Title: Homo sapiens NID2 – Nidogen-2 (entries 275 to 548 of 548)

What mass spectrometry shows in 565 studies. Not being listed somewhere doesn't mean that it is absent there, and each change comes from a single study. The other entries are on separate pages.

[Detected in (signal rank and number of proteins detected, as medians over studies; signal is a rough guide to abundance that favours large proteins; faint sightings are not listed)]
Hep3B2.1-7 cells [no. 4300 of 6600 (1 study)]
HMC3 cells [no. 4900 of 8200 (1 study)]
bone marrow mesenchymal stem cells [no. 4500 of 7100 (1 study)]
A549 cells [no. 4200 of 6200 (1 study)]
induced neurons [no. 4900 of 7800 (2 studies, 4000 to 5800)]
embryoid bodies [no. 4800 of 7200 (1 study)]
colon organoids [no. 4800 of 7500 (1 study)]
HEK293T cells [no. 5000 of 7800 (1 study)]
HEK293 cells [no. 4900 of 7300 (3 studies, 3600 to 5600)]
HUVEC [no. 5400 of 8500 (1 study)]
lung endothelial cells [no. 5700 of 8500 (1 study)]
kidney endothelial cells [no. 5700 of 8500 (1 study)]

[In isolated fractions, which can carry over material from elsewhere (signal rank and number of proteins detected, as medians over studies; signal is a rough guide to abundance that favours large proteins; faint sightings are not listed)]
HEK293T cells, culture medium [no. 13 of 1600 (1 study)]
iPSC-derived cardiomyocytes, culture medium [no. 15 of 1500 (1 study)]
cerebral cortex, microvessels [no. 38 of 6100 (1 study)]
cancer-associated fibroblasts, culture medium [no. 36 of 2300 (2 studies, 22 to 51)]
brain microvessels, microvessels [no. 32 of 1600 (1 study)]
LN-308 cells, culture medium [no. 26 of 1100 (1 study)]
omentum, extracellular matrix [no. 24 of 730 (1 study)]
fibroblasts, culture medium [no. 26 of 620 (1 study)]
RPE-1 cells, cell-derived extracellular matrix [no. 41 of 1200 (1 study)]
lung fibroblasts, extracellular matrix [no. 35 of 850 (1 study)]
glomerulus, extracellular matrix-enriched fraction [no. 41 of 1100 (1 study)]
blood vessel organoids, secretome [no. 29 of 510 (1 study)]
kidney tubulointerstitium, extracellular matrix-enriched fraction [no. 63 of 1500 (1 study)]
placenta, extracellular matrix [no. 60 of 1100 (1 study)]
lung, insoluble fraction [no. 73 of 1400 (1 study)]
mesenchymal stem cells, culture medium [no. 63 of 950 (1 study)]
cardiac fibroblasts, culture medium [no. 27 of 160 (1 study)]
vascular smooth muscle cells, extracellular matrix [no. 48 of 480 (1 study)]
MRC-5 cells, extracellular vesicles [no. 66 of 860 (2 studies, 53 to 78)]
HS-5 cells, culture medium [no. 100 of 1900 (1 study)]
HEK293 cells, culture medium [no. 110 of 1900 (2 studies, 22 to 190)]
engineered vascular tissue, ECM-enriched extract (guanidine) [no. 220 of 7800 (1 study)]
prefrontal cortex, extracellular matrix [no. 47 of 350 (1 study)]
LAPC-4 cells, extracellular vesicles [no. 200 of 5600 (1 study)]
amniotic fluid, depleted of abundant proteins (Homo sapiens with Human cytomegalovirus) [no. 81 of 960 (1 study)]
hTERT-RPE1 cells, culture medium [no. 61 of 540 (1 study)]
ASC52telo cells, extracellular vesicles [no. 160 of 3700 (1 study)]
amniotic mesenchymal stem cells, culture medium [no. 83 of 970 (1 study)]
pancreatic stellate cells, culture medium [no. 120 of 2100 (1 study)]
BxPC-3 cells, culture medium [no. 150 of 2600 (1 study)]
left ventricle, extracellular matrix [no. 40 of 190 (1 study)]
brain, extracellular matrix [no. 100 of 1200 (1 study)]
aortic valve, core matrisome extract [no. 85 of 740 (1 study)]
breast fibroblasts, extracellular vesicles [no. 110 of 1100 (1 study)]
adipocytes, culture medium [no. 130 of 1600 (1 study)]
amniotic epithelial cells, culture medium [no. 100 of 890 (1 study)]
cerebellum, extracellular matrix [no. 70 of 390 (1 study)]
HEK293T cells, extracellular vesicles [no. 170 of 2100 (3 studies, 39 to 190)]
RPE-1 cells, culture medium [no. 76 of 410 (1 study)]
endothelial cells, extracellular vesicles [no. 130 of 1100 (1 study)]
hippocampus, extracellular matrix [no. 86 of 500 (1 study)]
platelets, secretome [no. 170 of 1900 (1 study)]
IMR-90 cells, culture medium [no. 66 of 270 (1 study)]
adipocytes, extracellular vesicles [no. 120 of 920 (1 study)]
cerebrospinal fluid, extracellular vesicles [no. 150 of 1300 (1 study)]
brain tumor, extracellular matrix [no. 82 of 340 (1 study)]
cardiac progenitor cells, extracellular vesicles [no. 140 of 960 (2 studies, 64 to 220)]
stem cells from human exfoliated deciduous teeth, culture medium [no. 210 of 2100 (1 study)]
iPSC-derived cardiac fibroblast matrix, decellularized extracellular matrix [no. 360 of 5700 (1 study)]
adipose-derived stem cells, culture medium [no. 120 of 700 (1 study)]
vascular smooth muscle cells, extracellular vesicles [no. 230 of 2300 (2 studies, 78 to 380)]
HFFF-TERT fibroblasts, cell surface [no. 210 of 1900 (2 studies, 170 to 250)]
lung scaffold, decellularized extracellular matrix [no. 110 of 480 (1 study)]
skin, soluble ECM extract [no. 140 of 700 (1 study)]
amniotic fluid, extracellular vesicles [no. 330 of 3400 (2 studies, 280 to 380)]
cerebrospinal fluid, depleted of abundant proteins [no. 220 of 1400 (2 studies, 190 to 260)]
adipose-derived mesenchymal stromal cells, culture medium [no. 180 of 880 (3 studies, 160 to 180)]
breast adipose tissue, extracellular vesicles [no. 290 of 2300 (1 study)]
PANC-1 cells, extracellular vesicles [no. 320 of 2500 (1 study)]
MCF7 cells, extracellular vesicles [no. 200 of 940 (1 study)]
mesenchymal stromal cells, extracellular vesicles [no. 300 of 2200 (1 study)]
spinal cord, insoluble fraction [no. 170 of 690 (1 study)]
Expi293F cells, extracellular vesicles [no. 360 of 2900 (1 study)]
lung, extracellular vesicles [no. 300 of 1800 (1 study)]
cerebral cortex, insoluble fraction [no. 250 of 1200 (1 study)]
lung cancer cell lines, culture medium [no. 460 of 4100 (1 study)]
ascites, extracellular vesicles [no. 300 of 1600 (2 studies, 200 to 400)]
dermis, salt-extractable matrix [no. 190 of 640 (1 study)]
bone marrow mesenchymal stem cells, culture medium [no. 230 of 870 (1 study)]
colorectal cancer cell lines, culture medium [no. 570 of 4100 (1 study)]
aorta, anion exchange late peak [no. 310 of 1200 (1 study)]
kidney organoids, extracellular matrix [no. 540 of 3500 (1 study)]
blood plasma, extracellular vesicles [no. 440 of 2300 (2 studies, 430 to 450)]
dermal fibroblasts, extracellular matrix [no. 360 of 1400 (1 study)]
bone marrow mesenchymal stromal cells, culture medium [no. 430 of 1900 (1 study)]
HF-TERT fibroblasts, cell surface (Homo sapiens with human cytomegalovirus) [no. 410 of 1700 (1 study)]
pancreatic cancer cell lines, culture medium [no. 680 of 4100 (1 study)]
aorta, whole extract [no. 470 of 2000 (1 study)]
LoVo cells, extracellular vesicles [no. 480 of 2000 (1 study)]
myotubes, culture medium [no. 540 of 2500 (1 study)]
WI-26 fibroblasts, culture medium [no. 490 of 2000 (1 study)]
HUVEC, extracellular matrix deposit [no. 470 of 1700 (1 study)]
AC16 cells, extracellular vesicles [no. 520 of 2000 (1 study)]
engineered vascular tissue, soluble extract [no. 1100 of 8100 (1 study)]
dental pulp stem cells, culture medium [no. 610 of 2300 (1 study)]
glioblastoma cells, culture medium [no. 680 of 2300 (1 study)]
colorectal cancer organoids, culture medium [no. 880 of 3700 (1 study)]
IMR-90 cells, insoluble fraction [no. 1300 of 7300 (1 study)]
HUVEC, culture medium [no. 840 of 3100 (1 study)]
iPSC-derived astrocytes, culture medium [no. 920 of 3100 (1 study)]
liver, low-speed pellet [no. 1100 of 3600 (1 study)]
fibroblasts, nucleus [no. 1800 of 6600 (1 study)]
fibroblasts, organelles [no. 1900 of 6700 (1 study)]
fibroblasts, nucleus (Homo sapiens with Murine respirovirus) [no. 1900 of 6600 (1 study)]
angular gyrus, sarkosyl-insoluble fraction [no. 2100 of 7500 (1 study)]
fibroblasts, organelles (Homo sapiens with Murine respirovirus) [no. 2000 of 6700 (1 study)]

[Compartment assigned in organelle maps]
plasma membrane [SGBS adipocytes]
nucleus (UniProt gives secreted and extracellular space) [SGBS preadipocytes]

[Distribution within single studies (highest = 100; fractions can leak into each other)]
thyroid cancer cells 100, central nervous system cancer cell lines 18, ovary cancer cell lines 11, autonomic ganglia cancer cell lines 8, down to biliary tract cancer cell lines 3
HCC1187 cells 100, BT-549 cells 59, HCC1937 cells 43, HCC1954 cells 35, down to MCF7 cells 30
SUM149PT cells 100, BT-20 cells 53, HCC1419 cells 44, HCC38 cells 42, down to MCF7 cells 24
liver sinusoidal endothelial cells 100, hepatic stellate cells 82, Kupffer cells 61
foreskin fibroblasts 100, embryoid bodies 21, induced pluripotent stem cells 17
embryoid bodies 100, foreskin fibroblasts 64, embryonic stem cells 55
embryoid bodies 100, foreskin fibroblasts 76, embryonic stem cells 54
MHH-CALL-3 cells 100, RCH-ACV cells 95, 697 cells 94, SUP-B15 cells 78, down to MOLT-13 cells 5
fractions of trophectoderm stem cells: extracellular vesicles 100, whole 14, nanovesicles 8
white adipose tissue 100, adipocytes 23, stromal vascular fraction 4
cancer-associated fibroblasts culture medium 100, lung cancer cell lines culture medium 16, colorectal cancer cell lines culture medium 14, pancreatic cancer cell lines culture medium 13
gastric tumor stroma 100, gastric tumor tissue 23, gastric tumor tissue immune cells 17
fractions of HEK293T cells: REEP5-positive ER membrane vesicles 100, microsomes 25, whole 13
fractions of aorta: anion exchange late peak 100, anion exchange early peak 80, whole extract 41
fractions of aorta: anion exchange late peak 100, whole extract 44, heparin cation exchange peak 21

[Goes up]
6 Gy irradiation (48 h) vs untreated, in PBRM1 knockout cells, in human 1BR3-hTERT immortalized fibroblasts: 4-fold (n=2)
osteogenic induction for 14 days vs growth medium (day 0), mock control cells, in human ASC/TERT1 adipose-derived mesenchymal stem cells carrying an empty vector: 56-fold (n=3)
osteogenic induction for 14 days vs growth medium (day 0), control shRNA cells, in human ASC/TERT1 adipose-derived mesenchymal stem cells carrying a control shRNA vector: 3.7-fold (n=3)
HIV-1 and SARS-CoV-2 co-infection vs mock, in primary human brain astrocytes cultured from healthy cortical tissue: 1.4-fold (n=3)
active MSC-EV preparations vs platelet lysate EV control, in extracellular vesicles from conditioned medium of human bone marrow mesenchymal stromal cells vs extracellular vesicles prepared from unconditioned platelet lysate-supplemented culture medium: 5.1-fold (n=3)
colorectal cancer vs adenoma, in colorectal carcinoma tissue vs colorectal adenoma tissue: 2.1-fold (n=30)
embryoid body differentiation vs undifferentiated stem cells, in embryoid bodies differentiated from human H9 embryonic stem cells vs human H9 embryonic stem cells: 1.8-fold (n=3)
embryoid body differentiation vs undifferentiated stem cells, in embryoid bodies differentiated from human HS980 embryonic stem cells vs human HS980 embryonic stem cells: 1.8-fold (n=3)
HSV-1 infection 72 h vs 0 h, in human gingival fibroblasts cultured in vitro: 1.5-fold (n=3)
HNF4A DNA-binding domain deletion vs wild type, at day 16, in immature hepatocytes (day 16 of differentiation) derived from human embryonic stem cells: quantified only in Day 16 DBD mutant (n=4)
testosterone, follistatin and myokine cocktail combined vs untreated, in human embryonic stem cell-derived skeletal muscle myotubes (GENEA016 line) differentiated in culture: 1.6-fold (n=3)
ionizing radiation-induced senescence vs proliferating cells, in human hTERT RPE-1 retinal pigment epithelial cells: 5.2-fold (n=4)
10 mM FAC vs untreated, in human Huh7 hepatoma cells: 1.5-fold (n=4)
10 mM FAC with copper vs untreated, in human Huh7 hepatoma cells: 1.6-fold (n=4)
replicative senescent vs proliferative, in total lysate of human IMR90 lung fibroblasts: 1.5-fold (n=4)
Inflachromene (5 days) vs untreated, in proliferative early-passage human IMR90 lung fibroblasts: 2.4-fold (n=3)
Ngn2-induced neurons (18 days) vs hiPSCs, in human hiPSC-derived Ngn2-induced neurons vs human hiPSCs: 5.1-fold (n=2)
day 1 vs day 0 of neuronal differentiation, in H9 human embryonic stem cells differentiating into induced neurons by NGN2 induction: 5.1-fold (n=2)
day 2 vs day 0 of neuronal differentiation, in H9 human embryonic stem cells differentiating into induced neurons by NGN2 induction: 10-fold (n=2)
day 4 vs day 0 of neuronal differentiation, in H9 human embryonic stem cells differentiating into induced neurons by NGN2 induction: 13-fold (n=2)
day 6 vs day 0 of neuronal differentiation, in H9 human embryonic stem cells differentiating into induced neurons by NGN2 induction: 8.4-fold (n=2); this study has 8 more such comparisons
aneurysm tissue without thrombus vs control aorta, in infrarenal abdominal aorta tissue from human adults: 12-fold (n=5)
pro-fibrotic conditions (no bFGF, higher seeding density) vs control (bFGF), in decellularized extracellular matrix deposited by iPSC-derived cardiac fibroblasts: 3.2-fold (n=3)
day 60 vs day 5 of maturation, wild type, in human iPSC-derived cardiomyocytes: 45-fold (n=3)
day 60 vs day 5 of maturation, cTnC D65A mutant, in human iPSC-derived cardiomyocytes: 15-fold (n=3)
iPSC-derived endothelial cells (day 21) vs undifferentiated iPSCs, in human iPSC-derived endothelial cells vs human induced pluripotent stem cells: 23-fold (n=3)
day 11 of differentiation vs day 0 iPSCs, in human Ff-I01 iPSCs differentiated into hepatocyte-like cells in 2D culture: 3.7-fold (n=3)
day 13 of differentiation vs day 0 iPSCs, in human Ff-I01 iPSCs differentiated into hepatocyte-like cells in 2D culture: 2.9-fold (n=3)
hepatocellular carcinoma tumor vs adjacent non-tumor tissue, in liver tissue from patients with hepatocellular carcinoma: 3.4-fold (n=124)
severe alcohol-related hepatitis vs healthy liver, in RIPA-soluble protein fraction of human liver tissue: 7.9-fold (n=11)
alcohol-related cirrhosis vs healthy liver, in RIPA-soluble protein fraction of human liver tissue: 3.5-fold (n=11)
severe alcohol-related hepatitis vs alcohol-related cirrhosis, in RIPA-soluble protein fraction of human liver tissue: 2.3-fold (n=12)
severe alcohol-related hepatitis vs healthy liver, in RIPA-insoluble protein fraction of human liver tissue: 3.7-fold (n=11)
day 3 vs day 0 of neuronal induction, 3D culture, in human ReNcell neural stem cells differentiated into neurons: 2.1-fold (n=2)
leiomyosarcoma vs undifferentiated pleomorphic sarcoma, in formalin-fixed paraffin-embedded soft tissue sarcoma tumours from patients: 1.8-fold (n=10)
sham-irradiated cultures at 7 days vs 1 day, in 3D aggregates of human embryonic stem cell-derived cardiomyocytes (H9 line), 60 days old: 2.3-fold (n=5)
hypoxia vs normoxia, both at pH 6.4, in human SW1222 colorectal cancer cells: 2.1-fold (n=3)
semantic dementia vs non-demented controls, in laser-microdissected grey matter of temporal cortex from human post-mortem brain: 1.7-fold (n=22)
Sertoli cell only syndrome vs obstructive azoospermia with normal spermatogenesis, in formalin-fixed paraffin-embedded testis biopsies from men with azoospermia: 3.8-fold (n=9)
CKD stage 5 vs CKD stage 1, in urine of adult people: 5.2-fold (n=9)
reconditioning with whole blood vs decellularized, in tissue-engineered human veins: 1.4-fold (n=15)
GRASP55 knockout vs wild type, in secreted proteins in culture medium of human WI-26 fibroblasts: 1.7-fold (n=4)
aging vs control, in human WI-38 fibroblast cells: 2.8-fold

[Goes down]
bleomycin (60 ug/mL, 72 h) vs DMSO control, in human A549 lung adenocarcinoma cells: 1.7-fold (n=5)
influenza A virus infection (18 h) vs mock, in human A549 cells: quantified only in mock (n=3)
adrenocortical tumour vs normal adrenal tissue, in adrenal gland tissue from children: 2.1-fold (n=32)
about 31-33 weeks vs about 20 weeks of gestation, in albumin-depleted amniotic fluid from pregnant women: 1.6-fold (n=7)
about 31-33 weeks vs about 26 weeks of gestation, in albumin-depleted amniotic fluid from pregnant women: 1.3-fold (n=7)
term vs second trimester gestation, in extracellular vesicles isolated from human amniotic fluid: 6.4-fold (n=6)
CHIR99021 vs untreated, in concentrated conditioned medium of human bone marrow-derived multipotent stromal cells cultured in serum-free medium: 2.1-fold (n=4)
IFN-gamma vs untreated, in concentrated conditioned medium of human bone marrow-derived multipotent stromal cells cultured in serum-free medium: 1.5-fold (n=4)
CHIR99021 plus IFN-gamma vs untreated, in concentrated conditioned medium of human bone marrow-derived multipotent stromal cells cultured in serum-free medium: 2.6-fold (n=4)
CHIR99021 plus IFN-gamma vs IFN-gamma alone, in concentrated conditioned medium of human bone marrow-derived multipotent stromal cells cultured in serum-free medium: 1.6-fold (n=4)
prototypic OROV BeAn infection vs mock, in brain organoids derived from human induced pluripotent stem cells: quantified only in Mock (n=3)
novel reassortant OROV infection vs mock, in brain organoids derived from human induced pluripotent stem cells: quantified only in Mock (n=3)
triple-negative breast tumor vs matched adjacent non-tumor tissue, in surgically resected breast tissue from patients with triple-negative breast cancer: 4.2-fold (n=9)
ulipristal acetate (12 weeks) vs before treatment, in laser-capture microdissected lobular epithelium and peri-lobular stroma from breast tissue of premenopausal women: 2.3-fold (n=4)
primary colorectal cancer tumour vs normal colon tissue, in formalin-fixed paraffin-embedded tissue from colorectal cancer patients: 1.6-fold (n=16)
wild-type anastellin (30 µM, 24 h) vs untreated, in conditioned basal media from primary human coronary artery smooth muscle cells: 4.9-fold (n=3)
L37AY40A mutant anastellin (30 µM, 24 h) vs untreated, in conditioned basal media from primary human coronary artery smooth muscle cells: 4.5-fold (n=3)
Barrett's esophagus vs normal esophagus, in esophageal biopsies from humans: 11-fold (n=5)
neoplastic parenchyma vs histologically healthy acinar parenchyma, in microdissected parenchymal regions of pancreas from pancreatic ductal adenocarcinoma patients: 1.7-fold (n=9)
KRAS G13D vs wild-type KRAS expression, in human HEK293 Flp-In T-REx cells with tetracycline-induced KRAS-APEX2 fusion: 1.6-fold (n=3)
hypoxia (1% O2, 1 week) vs normoxia (21% O2), in human HEK293 wild-type cells: quantified only in Normoxia (n=3)
doxycycline-induced AFG3L2 E408Q vs uninduced (DMSO), in human HEK cells with inducible His-tagged AFG3L2: 1.7-fold (n=5)
doxycycline-induced SPG7 E409Q vs uninduced (DMSO), in human HEK cells with inducible His-tagged SPG7: 3.8-fold (n=5)
MLN4924 (2 µM, 24 h) vs DMSO, in human HEK293T cells: 1.9-fold (n=3)
chronic heat stress 39 °C for 1 day vs 37 °C, Hsp90α knockout, in human HEK293T cells: 2.1-fold (n=3)
chronic heat stress 39 °C for 4 days vs 37 °C, Hsp90α knockout, in human HEK293T cells: 1.7-fold (n=3)
TSPAN3 overexpression vs CD63 overexpression, in extracellular vesicles from human HEK-293T cells: 1.5-fold (n=3)
HCMV infection (72 h) vs mock, in wild-type cells, in human HFF-1 foreskin fibroblasts: 2-fold (n=4)
HCMV infection (48 h) vs mock, in ZAP knockout cells, in human HFF-1 foreskin fibroblasts: 1.6-fold (n=4)
HCMV infection (72 h) vs mock, in ZAP knockout cells, in human HFF-1 foreskin fibroblasts: 2.1-fold (n=4)
vaccinia virus 6 h vs 18 h mock, in human HFFF-TERT fibroblasts: 1.3-fold (n=3)
vaccinia virus 8 h vs 18 h mock, in human HFFF-TERT fibroblasts: 1.4-fold (n=3)
vaccinia virus 12 h vs 18 h mock, in human HFFF-TERT fibroblasts: 1.6-fold (n=3)
vaccinia virus 18 h vs 18 h mock, in human HFFF-TERT fibroblasts: 1.7-fold (n=3)
vaccinia virus infection (18 h) vs mock, in human HFFF-TERT fibroblasts, cell-surface glycoprotein enrichment: 2.4-fold (n=2)
MVA infection (4 h) vs mock-infected, in human HFFF-TERT telomerase-immortalised foreskin fibroblasts: 1.6-fold (n=2)
MVA infection (8 h) vs mock-infected, in human HFFF-TERT telomerase-immortalised foreskin fibroblasts: 1.7-fold (n=2)
MVA infection (12 h) vs mock-infected, in human HFFF-TERT telomerase-immortalised foreskin fibroblasts: 2.1-fold (n=2)
MVA infection (18 h) vs mock-infected, in human HFFF-TERT telomerase-immortalised foreskin fibroblasts: 1.8-fold (n=2)
MVA infection with cytosine arabinoside (18 h) vs mock-infected, in human HFFF-TERT telomerase-immortalised foreskin fibroblasts: 1.7-fold (n=2)
5 uM alpha-amanitin (24 h) vs DMSO control, in secretome (conditioned medium) of human Huh-7 cells: 2.3-fold (n=2)
hydrogen peroxide (2 h, lysed 24 h later) vs untreated, in proliferative early-passage human IMR90 lung fibroblasts: 1.8-fold (n=3)
8 uM Bortezomib (4 h) vs untreated, senescent cells, in human IMR90 lung fibroblasts: 1.6-fold (n=4)
iPSC 201B7 vs parental dermal fibroblasts, in human induced pluripotent stem cells 201B7 vs human dermal fibroblasts HDF1388 in culture: 16-fold (n=3)
JC polyomavirus infection (day 14) vs mock infection, in small extracellular vesicles from the supernatant of human iPSC-derived astrocytes: 2.6-fold (n=4)
1000 nM PTN vs untreated, in human iPSC-derived microglia-like cells: 1.7-fold (n=4)
day 7 of neuronal differentiation vs undifferentiated iPSCs, in human KOLF2.1J iPSCs differentiated into neurons in culture: 12-fold (n=5)
day 10 of neuronal differentiation vs undifferentiated iPSCs, in human KOLF2.1J iPSCs differentiated into neurons in culture: 13-fold (n=5)
day 14 of neuronal differentiation vs undifferentiated iPSCs, in human KOLF2.1J iPSCs differentiated into neurons in culture: 13-fold (n=5)
day 21 of neuronal differentiation vs undifferentiated iPSCs, in human KOLF2.1J iPSCs differentiated into neurons in culture: 8.5-fold (n=5)
day 28 of neuronal differentiation vs undifferentiated iPSCs, in human KOLF2.1J iPSCs differentiated into neurons in culture: 8.9-fold (n=5)
chromophobe renal cell carcinoma tumour vs adjacent healthy kidney tissue, in adjacent non-tumour kidney tissue from patients with chromophobe renal cell carcinoma: 1.7-fold (n=10)
HFrEF without right ventricular dysfunction vs non-failing donor hearts, in left ventricular myocardium of human hearts: 1.9-fold (n=10)
HFrEF with right ventricular dysfunction vs non-failing donor hearts, in left ventricular myocardium of human hearts: 2.2-fold (n=10)
hepatocellular carcinoma vs intrahepatic cholangiocarcinoma on normal liver, in fresh-frozen tumour tissue from patients with liver or bile duct cancers: 3.9-fold (n=6)
lung tumor vs normal tumor-adjacent tissue, in lung tissue of non-small cell lung cancer patients: 1.7-fold (n=25)
formalin-fixed paraffin-embedded vs fresh frozen preservation, in WHO grade I meningioma tumour tissue from patients: 2-fold (n=8)
baicalein vs control, both stimulated with TGF-β1, in human MRC-5 lung fibroblast cells: 1.5-fold (n=3)
IFN-γ (24 h) vs no IFN-γ, both with PTP4A1 siRNA, in human NCI-H1944 lung adenocarcinoma cells: 1.4-fold (n=3)
IFN-γ (48 h) vs no IFN-γ, both with PTP4A1 siRNA, in human NCI-H1944 lung adenocarcinoma cells: 1.4-fold (n=3)
12 h after enzymatic dissociation vs undissociated monolayer, in human induced pluripotent stem cell-derived retinal pigment epithelium monolayers: 2.5-fold (n=3)
48 h after enzymatic dissociation vs undissociated monolayer, in human induced pluripotent stem cell-derived retinal pigment epithelium monolayers: 2.6-fold (n=3)
HFrEF without right ventricular dysfunction vs non-failing donor hearts, in right ventricular myocardium of human hearts: 1.5-fold (n=10)
HFrEF with right ventricular dysfunction vs non-failing donor hearts, in right ventricular myocardium of human hearts: 1.5-fold (n=10)
rosiglitazone vs DMSO (4 days), in in vitro differentiated human SGBS adipocytes: 2.2-fold (n=4)
10 µM BPS vs DMSO (4 days), in in vitro differentiated human SGBS adipocytes: 1.5-fold (n=4)
10 µM TBBPA vs DMSO (4 days), in in vitro differentiated human SGBS adipocytes: 3.3-fold (n=4)
10 µM TBBPS vs DMSO (4 days), in in vitro differentiated human SGBS adipocytes: 2.5-fold (n=4); this study has 7 more such comparisons
periprosthetic joint infection vs non-infectious arthroplasty failure, in sonicate fluid from arthroplasty components removed at revision surgery from people: 2.6-fold (n=24)
BAP1 overexpression vs control, in trophoblast organoids derived from human trophoblast stem cells: 1.5-fold (n=3)

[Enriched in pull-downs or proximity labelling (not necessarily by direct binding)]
guanidine-extracted ECM-enriched fraction vs tissue lysis buffer soluble fraction, in engineered vascular tissues (fibrin-based 3D hydrogels) from primary human aortic smooth muscle cells, deglycosylated: 5.9-fold (n=7)
E326K GCase pull-down vs empty vector control, in anti-FLAG pull-downs from human Flp-In T-REx HEK293 cells inducibly expressing V5-FLAG-tagged GCase or empty vector: 8.7-fold (n=2)
L444P GCase pull-down vs empty vector control, in anti-FLAG pull-downs from human Flp-In T-REx HEK293 cells inducibly expressing V5-FLAG-tagged GCase or empty vector: 5.9-fold (n=2)
biotinylated glycoproteins vs non-biotinylated background, parental cells, in culture medium of human 293T cells: quantified only in PAR secretome (n=4)
biotinylated glycoproteins vs non-biotinylated background, TECPR2 mutant cells, in culture medium of human 293T cells: quantified only in MUT secretome (n=4)
StcE E447D pull-down vs unenriched lysate, in StcE E447D mucin pull-downs from human OVCAR-3 ovarian cancer cell lysate vs human OVCAR-3 ovarian cancer cell lysate: 34-fold (n=3)

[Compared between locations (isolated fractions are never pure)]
late vs early endosomes, infected without amphotericin B, in Homo sapiens A549 cells: 1.8-fold lower (n=3)
adipocyte-fraction EVs vs stromal vascular fraction EVs, in Homo sapiens extracellular vesicles: 12-fold higher (n=11)
primary adipocytes vs stromal vascular fraction, in Homo sapiens: 5.6-fold higher (n=7)
anion exchange late peak vs protein extract, in guanidine-HCl extracts of thoracic aortic aneurysm tissue from patients: 2.1-fold higher (n=4)
anion exchange early peak vs protein extract, in guanidine-HCl extracts of thoracic aortic aneurysm tissue from patients: 2.1-fold higher (n=3)
EV-rich SEC fraction vs bulk protein SEC fraction, in Homo sapiens ascites: 73-fold higher (n=12)
CAF secretome vs colorectal cancer cell secretome, in Homo sapiens culture medium: 4.9-fold higher (n=9)
P1 subpopulation vs unfractionated bulk sEVs, in Homo sapiens cardiac progenitor cells extracellular vesicles: 74-fold lower (n=4)
P2 subpopulation vs unfractionated bulk sEVs, in Homo sapiens cardiac progenitor cells extracellular vesicles: 2.8-fold higher (n=4)
P1 vs P2 subpopulation, in small extracellular vesicles from human cardiac progenitor cell cultures, SEC-separated: 200-fold lower (n=4)
P3 vs P2 subpopulation, in small extracellular vesicles from human cardiac progenitor cell cultures, SEC-separated: 2-fold lower (n=4)
artery vs adjacent parenchyma, non-demented control, in Homo sapiens: quantified only in Control artery (n=4)
isolated cerebral vessels vs bulk cortical tissue, in cortical brain tissue of healthy adult humans: 23-fold higher (n=4)
extracellular vesicles vs input CSF, in Homo sapiens cerebrospinal fluid: 3.6-fold higher (n=2, technical repeats)
epithelium overlying fibroblastic foci vs IPF alveoli, in laser-capture microdissected formalin-fixed lung tissue from humans: 2.1-fold lower (n=11)
fibroblastic focus vs adjacent alveoli, in Homo sapiens: 2.6-fold higher (n=6)
fibroblastic foci vs IPF alveoli, in laser-capture microdissected formalin-fixed lung tissue from humans: 7.9-fold higher (n=12)
fibroblasts vs iPSCs, in Homo sapiens: 5.9-fold higher (n=3)
foreskin fibroblasts vs HS980 embryonic stem cells, in Homo sapiens: 1.4-fold higher (n=3)
tumor cell regions vs cancer-associated fibroblast regions, in Homo sapiens: 4.4-fold lower (n=3)
hepatic stellate cells vs hepatocytes, in Homo sapiens: quantified only in Stellate cells (n=3)
KURAMOCHI vs OVSAHO cells, in Homo sapiens: 3.6-fold lower (n=6)
blood vessels vs alveoli, in laser-microdissected formalin-fixed paraffin-embedded lung sections from people with idiopathic pulmonary fibrosis: 2.4-fold higher (n=3)
extracellular vesicle fraction vs soluble factor fraction, in serum-free conditioned medium of human MRC5 lung fibroblasts: 6.2-fold higher (n=5)
stroma vs tumor epithelium, in Homo sapiens: 4.9-fold higher (n=15)
skull vs pelvis, in Homo sapiens: 1.6-fold higher (n=15)
skull vs vertebra, in Homo sapiens: 1.6-fold higher (n=15)
tumor cell compartment vs stroma compartment, primary tumor, in Homo sapiens: 7.1-fold lower (n=12)
extracellular vesicles vs whole cell lysate, in Homo sapiens trophectoderm stem cells: 6.3-fold higher (n=6)
whole adipose tissue vs stromal vascular fraction, in Homo sapiens: 24-fold higher (n=7)